Apis mellifera LOC409365 (Lysosomal alpha-glucosidase) [A0A7M7R5S0]

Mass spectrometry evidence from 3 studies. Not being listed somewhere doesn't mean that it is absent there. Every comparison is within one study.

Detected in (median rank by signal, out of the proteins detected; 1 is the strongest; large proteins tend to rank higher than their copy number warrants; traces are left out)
* sperm  #510 of 3400 (1 study)
* venom  #290 of 450 (1 study)
* whole body  #600 of 1700 (1 study)